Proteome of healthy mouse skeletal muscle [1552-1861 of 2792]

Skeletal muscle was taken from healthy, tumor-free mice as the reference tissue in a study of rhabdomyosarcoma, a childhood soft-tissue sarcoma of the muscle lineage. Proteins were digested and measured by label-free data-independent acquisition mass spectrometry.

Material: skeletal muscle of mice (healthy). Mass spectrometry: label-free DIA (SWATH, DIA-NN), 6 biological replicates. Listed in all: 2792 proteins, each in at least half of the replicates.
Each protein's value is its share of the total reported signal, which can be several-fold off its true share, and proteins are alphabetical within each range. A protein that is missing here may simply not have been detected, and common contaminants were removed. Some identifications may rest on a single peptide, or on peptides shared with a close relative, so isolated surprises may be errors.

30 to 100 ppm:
  Aebp1
  Cars1
  Ddx39b
  Esyt2
  Fam98a
  Fmo1
  Lcp1
  Rap2b
  Srsf7

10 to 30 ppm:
  Acaa1a
  Acot2
  Actn1
  Actn4
  Add1
  Aga
  Agk
  Agpat1
  Ahcyl1
  Ahnak2
  Akt1
  Alad
  Aldh5a1
  Alpk3
  Ambp
  Anp32e
  Apoe
  Arhgap17
  Arpc5
  Atp1b3
  Atp6v1a
  Atp6v1b2
  Atp6v1e1
  Atxn10
  B2m
  Bag6
  Bcap29
  Bckdk
  Bles03
  Bola1
  Bola2
  Bpnt2
  Ca1
  Cacybp
  Cald1
  Camk1
  Cap1
  Caprin1
  Capza2
  Cd38
  Cd81
  Cdipt
  Cept1
  Ckb
  Clasp1
  Clic1
  Clptm1
  Cmas
  Col4a2
  Copb1
  Copb2
  Coro7
  Cotl1
  Cox6a2
  Crk
  Crkl
  Ctbp1
  Ctnna1
  Ctsc
  Dcaf6
  Dcakd
  Dcun1d1
  Ddah2
  Ddx6
  Denr
  Dglucy
  Dguok
  Dhx9
  Dnaja3
  Dnajb11
  Dnm1
  Dpep1
  Dpysl3
  Dynlrb1
  Ebp
  Edc4
  Edf1
  Eif2a
  Eif3g
  Eif3m
  Eif4g3
  Eif5
  Elavl1
  Emc3
  Epb41l2
  Ephx2
  Epm2a
  Eps15l1
  Erh
  Eri3
  Erp29
  Ewsr1
  Faf1
  Fah
  Fahd2a
  Fam114a2
  Fbl
  Fdps
  Fetub
  Fkbp4
  Flnb
  Flot1
  Flot2
  Fn1
  Fus
  G3bp1
  G6pdx
  Gcsh
  Gde1
  Gfus
  Ggct
  Glrx5
  Gls
  Gmfb
  Gmppa
  Gmps
  Gosr2
  H2-Q10
  Hdlbp
  Hint3
  Hnrnpdl
  Hnrnpul2
  Homer1
  Hook3
  Hp1bp3
  Hrg
  Hsd17b4
  Hspa12b
  Hspbp1
  Igfbp5
  Ighg3
  Ilk
  Ist1
  Itih1
  Itih2
  Itih4
  Klc2
  Kyat3
  Lama2
  Lamtor1
  Lamtor5
  Lbr
  Lemd2
  Lnpep
  Lrp1
  Lrrc47
  Lrrc59
  Lzic
  Magoh
  Manf
  Mapk15
  Mapkapk2
  Mat2b
  Mavs
  Mcam
  Mesd
  Mlycd
  Mob4
  Mrpl28
  Mrpl41
  Mrpl58
  Mrpl9
  Msi2
  Msrb2
  Mtx1
  Mydgf
  Myl12b
  Naa50
  Nae1
  Nans
  Napg
  Ndufaf3
  Nedd4l
  Nefm
  Ngly1
  Nmt1
  Nono
  Npepl1
  Nqo1
  Nt5c1a
  Nucb1
  Nudt4
  Nudt9
  Nup93
  Ociad1
  Ociad2
  Ostc
  Ostf1
  Otud6b
  Pafah1b2
  Pak2
  Pam16
  Parp3
  Pdcl3
  Pfkfb1
  Pitpnb
  Plin3
  Pls3
  Pnp
  Pon2
  Popdc2
  Por
  Ppil1
  Prkaa1
  Prkca
  Prkcq
  Prpf19
  Prpsap1
  Psip1
  Psmd5
  Psme2
  Pter
  Ptges3l
  Ptma
  Ptp4a2
  Purb
  Pygb
  Qsox1
  Rad23a
  Ranbp1
  Rbbp4
  Rbbp9
  Rbm24/Rbm38
  Rbmx
  Rcc1
  Rcn2
  Rmdn1
  Rnf114
  Rpl39
  Rps29
  Rragc
  Rtn4ip1
  Ruvbl2
  S100a4
  Sarnp
  Sec11a
  Sec13
  Sec23a
  Sec31a
  Sec62
  Septin11
  Serpinf2
  Serping1
  Sh3glb1
  Shmt2
  Slc16a1
  Slc3a2
  Smurf1
  Smyd2
  Snap23
  Snf8
  Sntb2
  Snx1
  Snx2
  Spcs3
  Spryd4
  Sri
  Srp54
  Ssb
  Sub1
  Suox
  Szrd1
  Tardbp
  Tatdn1
  Tbcb
  Tfrc
  Thtpa
  Timm44
  Tiprl
  Tmed1
  Tmem30a
  Tmem33
  Tmx2
  Tnpo2
  Tor1aip1
  Tpd52
  Trappc5
  Trip10
  Tsg101
  Tspo
  Tubb2a
  Uba2
  Ubap2l
  Ublcp1
  Ubr3
  Ubr4
  Ucp3
  Ufm1
  Upf1
  Usp15
  Usp47
  Vamp3
  Vps26a
  Vps26b
  Vps4a
  Vps4b
  Wdr77
  Wfs1
  Xpnpep1
  Ykt6
  Zmpste24